# SRPRB (Signal recognition particle receptor subunit beta) in Bos taurus

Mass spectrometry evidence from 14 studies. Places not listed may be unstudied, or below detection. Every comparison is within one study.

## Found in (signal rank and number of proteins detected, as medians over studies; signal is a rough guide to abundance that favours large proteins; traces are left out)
  granulosa cells | rank 560 of 4100 (1 study)
  cumulus cells | rank 420 of 2100 (1 study)
  myoblasts | rank 970 of 4800 (1 study)
  8-12 cell embryo | rank 630 of 1600 (1 study)
  endometrial epithelial cells | rank 690 of 1700 (1 study)
  anterior pituitary | rank 1100 of 3800 (1 study)
  testis | rank 1200 of 4400 (1 study)
  peripheral blood lymphocytes | rank 950 of 1900 (1 study)
  embryo | rank 920 of 1700 (1 study)
  rumen epithelium | rank 1200 of 3000 (1 study)
  4-6 cell embryo | rank 980 of 1600 (1 study)
  blastocyst | rank 1200 of 2200 (2 studies, 1000 to 1300)
  arcuate nucleus | rank 1800 of 4300 (1 study)
  kidney | rank 2300 of 5200 (1 study)
  MDBK cells (Bos taurus with Caprine alphaherpesvirus 1) | rank 1800 of 3100 (1 study)
  MDBK cells | rank 1900 of 3100 (1 study)